Title: Phosphorylation changes from the Akt inhibitor MK2206 in IGF1-stimulated human HEK293 cells

HEK293 cells were serum-starved, treated for 1 h with MK2206 or vehicle, and then stimulated with IGF1 for 15 min. MK2206 is an allosteric inhibitor that holds Akt in an inactive conformation and prevents its activation at the membrane. Phosphopeptides were enriched on titanium dioxide and quantified with isobaric tags.

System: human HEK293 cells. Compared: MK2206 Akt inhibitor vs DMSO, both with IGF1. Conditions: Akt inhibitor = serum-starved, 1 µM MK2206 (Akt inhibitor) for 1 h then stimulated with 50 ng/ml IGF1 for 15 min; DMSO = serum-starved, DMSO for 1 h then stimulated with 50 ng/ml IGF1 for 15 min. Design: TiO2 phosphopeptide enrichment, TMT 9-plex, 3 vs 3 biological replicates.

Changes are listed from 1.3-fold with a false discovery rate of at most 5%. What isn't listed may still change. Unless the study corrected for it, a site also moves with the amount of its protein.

Of 15421 phosphorylation sites compared, 4 were higher and 31 lower in “Akt inhibitor” than in “DMSO”.

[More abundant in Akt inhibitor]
{"gene_name": "ERF", "residue": "T3", "accession": "P50548", "protein_name": "ETS domain-containing transcription factor ERF", "fold_change": "2.3-fold", "same_direction_in": "3/3", "q": 0.02}
{"gene_name": "FOXO3", "residue": "T296", "accession": "O43524", "protein_name": "Forkhead box protein O3", "fold_change": "2.2-fold", "same_direction_in": "3/3", "q": 0.02}
{"gene_name": "KANSL3", "residue": "S511 and/or S515", "accession": "Q9P2N6", "protein_name": "KAT8 regulatory NSL complex subunit 3", "fold_change": "1.7-fold", "same_direction_in": "3/3", "q": 0.02}
{"gene_name": "FOXO1", "residue": "S298 and/or S303", "accession": "Q12778", "protein_name": "Forkhead box protein O1", "fold_change": "1.6-fold", "same_direction_in": "3/3", "q": 0.02}

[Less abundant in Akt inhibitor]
{"gene_name": "CCDC88A", "residue": "S1713", "accession": "Q3V6T2", "protein_name": "Girdin", "fold_change": "8.5-fold", "same_direction_in": "3/3", "q": 0.001}
{"gene_name": "CCDC88A", "residue": "S1715", "accession": "Q3V6T2", "protein_name": "Girdin", "fold_change": "6.4-fold", "same_direction_in": "3/3", "q": 0.01}
{"gene_name": "CCDC88A", "residue": "S1718", "accession": "Q3V6T2", "protein_name": "Girdin", "fold_change": "4-fold", "same_direction_in": "3/3", "q": 0.001}
{"gene_name": "TBC1D4", "residue": "S566", "accession": "O60343", "protein_name": "TBC1 domain family member 4", "fold_change": "2.8-fold", "same_direction_in": "3/3", "q": 0.01}
{"gene_name": "TBC1D4", "residue": "S570", "accession": "O60343", "protein_name": "TBC1 domain family member 4", "fold_change": "2.7-fold", "same_direction_in": "3/3", "q": 0.02}
{"gene_name": "SKP2", "residue": "S72", "accession": "Q13309", "protein_name": "S-phase kinase-associated protein 2", "fold_change": "2.7-fold", "same_direction_in": "3/3", "q": 0.001}
{"gene_name": "CEP170", "residue": "S466", "accession": "Q5SW79", "protein_name": "Centrosomal protein of 170 kDa", "fold_change": "2.5-fold", "same_direction_in": "3/3", "q": 0.02}
{"gene_name": "AKT3", "residue": "S474", "accession": "Q9Y243", "protein_name": "RAC-gamma serine/threonine-protein kinase", "fold_change": "2.5-fold", "same_direction_in": "3/3", "q": 0.004}
{"gene_name": "AFDN", "residue": "S1799", "accession": "P55196", "protein_name": "Afadin", "fold_change": "2.5-fold", "same_direction_in": "3/3", "q": 0.03}
{"gene_name": "CHERP", "residue": "S904", "accession": "Q8IWX8", "protein_name": "Calcium homeostasis endoplasmic reticulum protein", "fold_change": "2.2-fold", "same_direction_in": "3/3", "q": 0.002}
{"gene_name": "AKT3", "residue": "S476", "accession": "Q9Y243", "protein_name": "RAC-gamma serine/threonine-protein kinase", "fold_change": "2.2-fold", "same_direction_in": "3/3", "q": 0.005}
{"gene_name": "SH3PXD2A", "residue": "S1019", "accession": "Q5TCZ1", "protein_name": "SH3 and PX domain-containing protein 2A", "fold_change": "2.2-fold", "same_direction_in": "3/3", "q": 0.03}
{"gene_name": "AKT1", "residue": "S475 and/or T479", "accession": "P31749", "protein_name": "RAC-alpha serine/threonine-protein kinase", "fold_change": "2.1-fold", "same_direction_in": "3/3", "q": 0.02}
{"gene_name": "FOXO3", "residue": "S311", "accession": "O43524", "protein_name": "Forkhead box protein O3", "fold_change": "2.1-fold", "same_direction_in": "3/3", "q": 0.01}
{"gene_name": "SH3PXD2A", "residue": "S1016", "accession": "Q5TCZ1", "protein_name": "SH3 and PX domain-containing protein 2A", "fold_change": "2.1-fold", "same_direction_in": "3/3", "q": 0.04}
{"gene_name": "ARHGEF25", "residue": "S486", "accession": "Q86VW2", "protein_name": "Rho guanine nucleotide exchange factor 25", "fold_change": "2.1-fold", "same_direction_in": "3/3", "q": 0.03}
{"gene_name": "SENP2", "residue": "S335", "accession": "Q9HC62", "protein_name": "Sentrin-specific protease 2", "fold_change": "2.1-fold", "same_direction_in": "3/3", "q": 0.004}
{"gene_name": "ZNF609", "residue": "T472", "accession": "O15014", "protein_name": "Zinc finger protein 609", "fold_change": "2-fold", "same_direction_in": "3/3", "q": 0.04}
{"gene_name": "DLC1", "residue": "S986", "accession": "Q96QB1", "protein_name": "Rho GTPase-activating protein 7", "fold_change": "1.9-fold", "same_direction_in": "3/3", "q": 0.02}
{"gene_name": "FLNC", "residue": "T2238", "accession": "Q14315", "protein_name": "Filamin-C", "fold_change": "1.9-fold", "same_direction_in": "3/3", "q": 0.02}
{"gene_name": "SLC20A1", "residue": "S335", "accession": "Q8WUM9", "protein_name": "Sodium-dependent phosphate transporter 1", "fold_change": "1.9-fold", "same_direction_in": "3/3", "q": 0.04}
{"gene_name": "RANBP3", "residue": "S126", "accession": "Q9H6Z4", "protein_name": "Ran-binding protein 3", "fold_change": "1.9-fold", "same_direction_in": "3/3", "q": 0.01}
{"gene_name": "ARHGEF12", "residue": "T1293", "accession": "Q9NZN5", "protein_name": "Rho guanine nucleotide exchange factor 12", "fold_change": "1.9-fold", "same_direction_in": "3/3", "q": 0.007}
{"gene_name": "PFKFB2", "residue": "S483", "accession": "O60825", "protein_name": "6-phosphofructo-2-kinase/fructose-2,6-bisphosphatase 2", "fold_change": "1.8-fold", "same_direction_in": "3/3", "q": 0.03}
{"gene_name": "RPS6KB1", "residue": "S427", "accession": "P23443", "protein_name": "Ribosomal protein S6 kinase beta-1", "fold_change": "1.8-fold", "same_direction_in": "3/3", "q": 0.04}
{"gene_name": "ATR", "residue": "S437", "accession": "Q13535", "protein_name": "Serine/threonine-protein kinase ATR", "fold_change": "1.8-fold", "same_direction_in": "3/3", "q": 0.02}
{"gene_name": "ZNF609", "residue": "S467", "accession": "O15014", "protein_name": "Zinc finger protein 609", "fold_change": "1.8-fold", "same_direction_in": "3/3", "q": 0.01}
{"gene_name": "PFKFB2", "residue": "S493", "accession": "O60825", "protein_name": "6-phosphofructo-2-kinase/fructose-2,6-bisphosphatase 2", "fold_change": "1.8-fold", "same_direction_in": "3/3", "q": 0.02}
{"gene_name": "KMT2A", "residue": "S532", "accession": "Q03164", "protein_name": "Histone-lysine N-methyltransferase 2A", "fold_change": "1.7-fold", "same_direction_in": "3/3", "q": 0.04}
{"gene_name": "PDCD4", "residue": "S76", "accession": "Q53EL6", "protein_name": "Programmed cell death protein 4", "fold_change": "1.7-fold", "same_direction_in": "3/3", "q": 0.04}
{"gene_name": "ATR", "residue": "S435", "accession": "Q13535", "protein_name": "Serine/threonine-protein kinase ATR", "fold_change": "1.5-fold", "same_direction_in": "3/3", "q": 0.04}

Girdin (CCDC88A) S1713, S1715 and S1718 show the largest decreases, alongside the Akt substrate TBC1D4 (AS160) and C-terminal regulatory sites on AKT1 and AKT3, consistent with blocked Akt activation. Other falls include S6 kinase S427 and PFKFB2 sites downstream of the PI3K pathway.